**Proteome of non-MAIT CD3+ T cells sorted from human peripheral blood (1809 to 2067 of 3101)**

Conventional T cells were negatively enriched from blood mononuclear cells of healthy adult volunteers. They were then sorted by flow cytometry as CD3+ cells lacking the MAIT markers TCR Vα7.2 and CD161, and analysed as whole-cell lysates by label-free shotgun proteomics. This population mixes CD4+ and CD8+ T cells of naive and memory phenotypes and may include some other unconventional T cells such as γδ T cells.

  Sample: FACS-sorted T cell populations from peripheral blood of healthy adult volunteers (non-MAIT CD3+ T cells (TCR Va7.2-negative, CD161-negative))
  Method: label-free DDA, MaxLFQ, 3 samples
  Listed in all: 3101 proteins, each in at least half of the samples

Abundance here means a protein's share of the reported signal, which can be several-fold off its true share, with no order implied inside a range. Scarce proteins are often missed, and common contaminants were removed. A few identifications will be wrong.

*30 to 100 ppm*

| gene | description |
| --- | --- |
| ABCF2 | ATP-binding cassette sub-family F member 2 |
| ABI1 | Abl interactor 1 |
| ACOT9 | Acyl-coenzyme A thioesterase 9, mitochondrial |
| AGFG1 | Arf-GAP domain and FG repeat-containing protein 1 |
| AP3M1 | AP-3 complex subunit mu-1 |
| ARHGAP15 | Rho GTPase-activating protein 15 |
| ATG3 | Ubiquitin-like-conjugating enzyme ATG3 |
| ATP6V1E1 | V-type proton ATPase subunit E 1 |
| BCAT2 | Branched-chain-amino-acid aminotransferase, mitochondrial |
| BCKDHA | 2-oxoisovalerate dehydrogenase subunit alpha, mitochondrial |
| BOD1L1 | Biorientation of chromosomes in cell division protein 1-like 1 |
| BOP1 | Ribosome biogenesis protein BOP1 |
| BRD4 | Bromodomain-containing protein 4 |
| BRK1 | Protein BRICK1 |
| BROX | BRO1 domain-containing protein BROX |
| C9orf78 | Splicing factor C9orf78 |
| CACNA2D2 | Voltage-dependent calcium channel subunit alpha-2/delta-2 |
| CASP8 | Caspase-8 |
| CBR3 | Carbonyl reductase [NADPH] 3 |
| CCDC12 | Coiled-coil domain-containing protein 12 |
| CDC40 | Pre-mRNA-processing factor 17 |
| CDC73 | Parafibromin |
| CDIPT | CDP-diacylglycerol--inositol 3-phosphatidyltransferase |
| CENPV | Centromere protein V |
| CHCHD2/CHCHD2P9 | Coiled-coil-helix-coiled-coil-helix domain-containing protein 2 |
| CHLSN | Protein cholesin |
| CHMP5 | Charged multivesicular body protein 5 |
| CIAPIN1 | Anamorsin |
| CLPP | ATP-dependent Clp protease proteolytic subunit, mitochondrial |
| COASY | Bifunctional coenzyme A synthase |
| COQ6 | Ubiquinone biosynthesis monooxygenase COQ6, mitochondrial |
| COX7A2L | Cytochrome c oxidase subunit 7A2-like, mitochondrial |
| CTSW | Cathepsin W |
| CUL5 | Cullin-5 |
| DBN1 | Drebrin |
| DBR1 | Lariat debranching enzyme |
| DBT | Lipoamide acyltransferase component of branched-chain alpha-keto acid dehydrogenase complex, mitochondrial |
| DGKZ | Diacylglycerol kinase zeta |
| DNTTIP2 | Deoxynucleotidyltransferase terminal-interacting protein 2 |
| DRAP1 | Dr1-associated corepressor |
| EBNA1BP2 | Probable rRNA-processing protein EBP2 |
| EEF1E1 | Eukaryotic translation elongation factor 1 epsilon-1 |
| EIF2A | Eukaryotic translation initiation factor 2A |
| EIF3J | Eukaryotic translation initiation factor 3 subunit J |
| EXOSC3 | Exosome complex component RRP40 |
| FAM114A2 | Protein FAM114A2 |
| FKBP11 | Peptidyl-prolyl cis-trans isomerase FKBP11 |
| FKBP15 | FK506-binding protein 15 |
| FLYWCH2 | FLYWCH family member 2 |
| G3BP2 | Ras GTPase-activating protein-binding protein 2 |
| GAA | Lysosomal alpha-glucosidase |
| GALT | Galactose-1-phosphate uridylyltransferase |
| GBE1 | 1,4-alpha-glucan-branching enzyme |
| GIT1 | ARF GTPase-activating protein GIT1 |
| GMPPA | Mannose-1-phosphate guanylyltransferase regulatory subunit alpha |
| GOLPH3 | Golgi phosphoprotein 3 |
| GSTM3 | Glutathione S-transferase Mu 3 |
| GTPBP1 | GTP-binding protein 1 |
| GTPBP4 | GTP-binding protein 4 |
| HOOK3 | Protein Hook homolog 3 |
| HSD17B8 | (3R)-3-hydroxyacyl-CoA dehydrogenase |
| HYPK | Huntingtin-interacting protein K |
| IBA57 | Iron-sulfur cluster assembly factor IBA57, mitochondrial |
| IGKC | Immunoglobulin kappa constant |
| ILKAP | Integrin-linked kinase-associated serine/threonine phosphatase 2C |
| IPO4 | Importin-4 |
| KPNA4 | Importin subunit alpha-3 |
| LDLRAP1 | Low density lipoprotein receptor adapter protein 1 |
| LIG3 | DNA ligase 3 |
| LIPA | Lysosomal acid lipase/cholesteryl ester hydrolase |
| LRRC40 | Leucine-rich repeat-containing protein 40 |
| LSM7/CASKIN2 | U6 snRNA-associated Sm-like protein LSm7 |
| LUC7L3 | Luc7-like protein 3 |
| MAP1S | Microtubule-associated protein 1S |
| MAP4K1 | Mitogen-activated protein kinase kinase kinase kinase 1 |
| MCCC1 | Methylcrotonoyl-CoA carboxylase subunit alpha, mitochondrial |
| MFAP1 | Microfibrillar-associated protein 1 |
| MMS19 | MMS19 nucleotide excision repair protein homolog |
| MRPL4 | Large ribosomal subunit protein uL4m |
| MSH2 | DNA mismatch repair protein Msh2 |
| MYADM | Myeloid-associated differentiation marker |
| MYCBP2 | E3 ubiquitin-protein ligase MYCBP2 |
| NAPRT | Nicotinate phosphoribosyltransferase |
| NCOR1 | Nuclear receptor corepressor 1 |
| NDUFA6 | NADH dehydrogenase [ubiquinone] 1 alpha subcomplex subunit 6 |
| NDUFB8 | NADH dehydrogenase [ubiquinone] 1 beta subcomplex subunit 8, mitochondrial |
| NDUFS5 | NADH dehydrogenase [ubiquinone] iron-sulfur protein 5 |
| NELFB | Negative elongation factor B |
| NIFK | MKI67 FHA domain-interacting nucleolar phosphoprotein |
| NIPSNAP3A | Protein NipSnap homolog 3A |
| NPLOC4 | Nuclear protein localization protein 4 homolog |
| OAS3 | 2'-5'-oligoadenylate synthase 3 |
| PAG1 | Phosphoprotein associated with glycosphingolipid-enriched microdomains 1 |
| PANK4 | 4'-phosphopantetheine phosphatase |
| PARP9 | Protein mono-ADP-ribosyltransferase PARP9 |
| PBRM1 | Protein polybromo-1 |
| PCIF1 | mRNA (2'-O-methyladenosine-N(6)-)-methyltransferase |
| PCYT1A/PCYT1B | Choline-phosphate cytidylyltransferase A |
| PDK3 | [Pyruvate dehydrogenase (acetyl-transferring)] kinase isozyme 3, mitochondrial |
| PDLIM5 | PDZ and LIM domain protein 5 |
| PFDN1 | Prefoldin subunit 1 |
| PFDN6 | Prefoldin subunit 6 |
| PHF5A | PHD finger-like domain-containing protein 5A |
| PNPT1 | Polyribonucleotide nucleotidyltransferase 1, mitochondrial |
| POLR1C | DNA-directed RNA polymerases I and III subunit RPAC1 |
| PPP4R3A | Serine/threonine-protein phosphatase 4 regulatory subunit 3A |
| PSD4 | PH and SEC7 domain-containing protein 4 |
| RBM42 | RNA-binding protein 42 |
| RFTN1 | Raftlin |
| RNF31 | E3 ubiquitin-protein ligase RNF31 |
| RPS6KA1 | Ribosomal protein S6 kinase alpha-1 |
| RPS6KA5 | Ribosomal protein S6 kinase alpha-5 |
| RRP12 | RRP12-like protein |
| RUNX1 | Runt-related transcription factor 1 |
| SATB1 | DNA-binding protein SATB1 |
| SCRN2 | Secernin-2 |
| SCYL1 | N-terminal kinase-like protein |
| SEC24B | Protein transport protein Sec24B |
| SEH1L | Nucleoporin SEH1 |
| SF3B5 | Splicing factor 3B subunit 5 |
| SH3GL1 | Endophilin-A2 |
| SKIC3 | Superkiller complex protein 3 |
| SLAIN2 | SLAIN motif-containing protein 2 |
| SNX5 | Sorting nexin-5 |
| SP3 | Transcription factor Sp3 |
| SPCS1 | Signal peptidase complex subunit 1 |
| STAT4 | Signal transducer and activator of transcription 4 |
| STXBP3 | Syntaxin-binding protein 3 |
| SYNE3 | Nesprin-3 |
| TACC3 | Transforming acidic coiled-coil-containing protein 3 |
| TBC1D15 | TBC1 domain family member 15 |
| TBC1D5 | TBC1 domain family member 5 |
| TERF2 | Telomeric repeat-binding factor 2 |
| THOC2 | THO complex subunit 2 |
| THOC5 | THO complex subunit 5 |
| TIMM10 | Mitochondrial import inner membrane translocase subunit Tim10 |
| TIMM44 | Mitochondrial import inner membrane translocase subunit TIM44 |
| TPRKB | EKC/KEOPS complex subunit TPRKB |
| TRA2A | Transformer-2 protein homolog alpha |
| TRRAP | Transformation/transcription domain-associated protein |
| TTC9 | Tetratricopeptide repeat protein 9A |
| TTN | Titin |
| UBE2L6 | Ubiquitin/ISG15-conjugating enzyme E2 L6 |
| USP10 | Ubiquitin carboxyl-terminal hydrolase 10 |
| VBP1 | Prefoldin subunit 3 |
| VPS26B | Vacuolar protein sorting-associated protein 26B |
| VRK1 | Serine/threonine-protein kinase VRK1 |
| WASHC2A/WASHC2C | WASH complex subunit 2A |
| WDR18 | WD repeat-containing protein 18 |
| WDR33 | pre-mRNA 3' end processing protein WDR33 |
| WNK1 | Serine/threonine-protein kinase WNK1 |
| XAB2 | Pre-mRNA-splicing factor SYF1 |
| ZFR | Zinc finger RNA-binding protein |

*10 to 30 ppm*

| gene | protein |
| --- | --- |
| ADPGK | ADP-dependent glucokinase |
| AGAP2 | Arf-GAP with GTPase, ANK repeat and PH domain-containing protein 2 |
| AHCTF1 | Protein ELYS |
| ALDH1B1 | Aldehyde dehydrogenase X, mitochondrial |
| AP2S1 | AP-2 complex subunit sigma |
| APOBEC3C | DNA dC->dU-editing enzyme APOBEC-3C |
| APOBEC3G | DNA dC->dU-editing enzyme APOBEC-3G |
| APPL1 | DCC-interacting protein 13-alpha |
| ARL8A | ADP-ribosylation factor-like protein 8A |
| ARL8B | ADP-ribosylation factor-like protein 8B |
| ATP6V1H | V-type proton ATPase subunit H |
| BABAM1 | BRISC and BRCA1-A complex member 1 |
| BAG5 | BAG family molecular chaperone regulator 5 |
| BCL2L13 | Bcl-2-like protein 13 |
| BDH2 | Dehydrogenase/reductase SDR family member 6 |
| CBX5 | Chromobox protein homolog 5 |
| CCDC22 | Coiled-coil domain-containing protein 22 |
| CDS2 | Phosphatidate cytidylyltransferase 2 |
| CETN2 | Centrin-2 |
| COX7C | Cytochrome c oxidase subunit 7C, mitochondrial |
| CPPED1 | Serine/threonine-protein phosphatase CPPED1 |
| CSNK1A1 | Casein kinase I isoform alpha |
| DDAH2 | Putative hydrolase DDAH2 |
| DHX38 | Pre-mRNA-splicing factor ATP-dependent RNA helicase PRP16 |
| DNAJB11 | DnaJ homolog subfamily B member 11 |
| DPF2 | Zinc finger protein ubi-d4 |
| DPP4 | Dipeptidyl peptidase 4 |
| DRG2 | Developmentally-regulated GTP-binding protein 2 |
| EIF2B4 | Translation initiation factor eIF2B subunit delta |
| EIF4EBP2 | Eukaryotic translation initiation factor 4E-binding protein 2 |
| EXOSC6 | Exosome complex component MTR3 |
| FGFR1OP2 | FGFR1 oncogene partner 2 |
| FKBP2 | Peptidyl-prolyl cis-trans isomerase FKBP2 |
| FN3KRP | Ketosamine-3-kinase |
| FXR1 | RNA-binding protein FXR1 |
| GNG2 | Guanine nucleotide-binding protein G(I)/G(S)/G(O) subunit gamma-2 |
| GTF2B | Transcription initiation factor IIB |
| HBB | Hemoglobin subunit beta |
| HDGFL2 | Hepatoma-derived growth factor-related protein 2 |
| HERC4 | Probable E3 ubiquitin-protein ligase HERC4 |
| IGF2R | Cation-independent mannose-6-phosphate receptor |
| IGLC3/IGLC2/IGLC1/… | Immunoglobulin lambda constant 3 |
| ILK | Scaffold protein ILK |
| INF2 | Inverted formin-2 |
| IPO7 | Importin-7 |
| LACTB | Serine beta-lactamase-like protein LACTB, mitochondrial |
| LYPLAL1 | Lysophospholipase-like protein 1 |
| MARCKSL1 | MARCKS-related protein |
| MARK2 | Serine/threonine-protein kinase MARK2 |
| MAVS | Mitochondrial antiviral-signaling protein |
| MIX23 | Protein MIX23 |
| MPV17 | Mitochondrial inner membrane protein Mpv17 |
| MRPS22 | Small ribosomal subunit protein mS22 |
| MYD88 | Myeloid differentiation primary response protein MyD88 |
| NCK1 | SH2/SH3 adapter protein NCK1 |
| NDUFAB1 | Acyl carrier protein, mitochondrial |
| NELFE | Negative elongation factor E |
| NRF1 | Nuclear respiratory factor 1 |
| NSUN5 | 28S rRNA (cytosine-C(5))-methyltransferase |
| NT5DC1 | 5'-nucleotidase domain-containing protein 1 |
| NUP43 | Nucleoporin Nup43 |
| OCIAD1 | OCIA domain-containing protein 1 |
| OCIAD2 | OCIA domain-containing protein 2 |
| OPA3 | Optic atrophy 3 protein |
| PDPR | Pyruvate dehydrogenase phosphatase regulatory subunit, mitochondrial |
| PEF1 | Peflin |
| PICALM | Phosphatidylinositol-binding clathrin assembly protein |
| PIGS | GPI-anchor transamidase component PIGS |
| PIK3R4 | Phosphoinositide 3-kinase regulatory subunit 4 |
| PMM2 | Phosphomannomutase 2 |
| POR | NADPH--cytochrome P450 reductase |
| PPHLN1 | Periphilin-1 |
| PPP3CB | Serine/threonine-protein phosphatase 2B catalytic subunit beta isoform |
| PPP6R2 | Serine/threonine-protein phosphatase 6 regulatory subunit 2 |
| PRPSAP1 | Phosphoribosyl pyrophosphate synthase-associated protein 1 |
| PTRHD1 | Putative peptidyl-tRNA hydrolase PTRHD1 |
| PWP2 | Periodic tryptophan protein 2 homolog |
| RAB11FIP1 | Rab11 family-interacting protein 1 |
| RAB4B | Ras-related protein Rab-4B |
| RABEP1 | Rab GTPase-binding effector protein 1 |
| RAD23A | UV excision repair protein RAD23 homolog A |
| RBM27 | RNA-binding protein 27 |
| RFX1 | MHC class II regulatory factor RFX1 |
| SARS2 | Serine--tRNA ligase, mitochondrial |
| SCAMP3 | Secretory carrier-associated membrane protein 3 |
| SCCPDH | Saccharopine dehydrogenase-like oxidoreductase |
| SLK | STE20-like serine/threonine-protein kinase |
| SRSF4 | Serine/arginine-rich splicing factor 4 |
| STK24 | Serine/threonine-protein kinase 24 |
| STX4 | Syntaxin-4 |
| SULT1B1 | Sulfotransferase 1B1 |
| TBL3 | Transducin beta-like protein 3 |
| TCEAL3/TCEAL6/TCEAL5 | Transcription elongation factor A protein-like 3 |
| TIMM8A | Mitochondrial import inner membrane translocase subunit Tim8 A |
| TMX3 | Protein disulfide-isomerase TMX3 |
| TRIM21 | E3 ubiquitin-protein ligase TRIM21 |
| TXNDC12 | Thioredoxin domain-containing protein 12 |
| TXNDC5 | Thioredoxin domain-containing protein 5 |
| UBASH3A | Ubiquitin-associated and SH3 domain-containing protein A |
| UBE2Z | Ubiquitin-conjugating enzyme E2 Z |
| UQCR10 | Cytochrome b-c1 complex subunit 9 |
| VPS26A | Vacuolar protein sorting-associated protein 26A |
| WDR91 | WD repeat-containing protein 91 |
| XRCC1 | DNA repair protein XRCC1 |
| YARS2 | Tyrosine--tRNA ligase, mitochondrial |
| YY1 | Transcriptional repressor protein YY1 |